# Chad (Chondroadherin), Mus musculus

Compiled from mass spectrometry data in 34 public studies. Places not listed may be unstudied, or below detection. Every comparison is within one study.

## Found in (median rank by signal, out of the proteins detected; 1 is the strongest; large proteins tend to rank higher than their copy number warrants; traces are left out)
  nucleus pulposus — #22 of 4300 (1 study)
  ear dermis — #93 of 2000 (1 study)
  forepaw — #290 of 3500 (1 study)
  tendon — #380 of 3000 (2 studies, 230 to 530)
  synovial fluid — #380 of 2000 (1 study)
  saliva — #620 of 2700 (1 study)
  thoracic aorta — #1100 of 7900 (1 study)
  trachea — #520 of 1300 (1 study)
  urine — #600 of 1300 (2 studies, 120 to 1100)
  cochlea — #940 of 1500 (1 study)
  skeletal muscle — #1600 of 3700 (3 studies, 1400 to 2700)
  aortic root — #1300 of 2400 (1 study)
  forearm bone — #2500 of 6400 (1 study)
  soleus muscle — #2300 of 4900 (4 studies, 1000 to 3300)
  muscle-tendon junction — #2000 of 3400 (1 study)
  lung — #3200 of 7400 (2 studies, 3100 to 3400)
  blood myeloid cells — #3100 of 6000 (1 study)
  paw skin — #3400 of 6900 (2 studies, 3100 to 3800)
  peritoneal macrophages — #4600 of 6800 (1 study)

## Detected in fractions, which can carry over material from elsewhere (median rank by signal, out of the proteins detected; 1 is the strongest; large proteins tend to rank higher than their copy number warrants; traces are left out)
  tail tendon, soluble fraction — #89 of 2600 (1 study)
  tail tendon, high salt/SDS extract — #170 of 1100 (1 study)
  blood plasma, extracellular vesicles — #340 of 1500 (1 study)

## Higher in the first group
  aorta arch of adult male Ldlr-/- mice; high-fat diet vs normal chow diet: 4.9-fold (n=5)
  aorta of Ldlr-deficient mice; high-fat diet vs regular chow diet, 6 months: 29-fold (n=4)
  cerebrospinal fluid of 3-month-old C57BL/6J mice; pexidartinib (PLX3397) microglia depletion vs untreated control: 3.3-fold (n=9)

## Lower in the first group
  bronchoalveolar lavage fluid of mice; LPS (48 h) vs unchallenged, wild type mice: 4.7-fold
  bronchoalveolar lavage fluid of mice; LPS (48 h) vs unchallenged, mannose receptor knockout mice: 4.9-fold
  cultured primary mouse mast cells; IL-4 and IL-33 vs untreated: quantified only in untreated (n=4)
  cultured primary mouse mast cells; IgE, IL-4 and IL-33 vs untreated: quantified only in untreated (n=4)
  paw skin (dermis and epidermis) of C57BL/6J mice; 14-week-old vs 4-week-old females: 3.4-fold (n=4)

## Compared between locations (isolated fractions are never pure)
  soleus muscle of mice, dissected into parts; tendon vs central muscle: quantified only in tendon (n=4)
  soleus muscle of mice, dissected into parts; tendon vs muscle-tendon junction: 5.6-fold higher (n=4)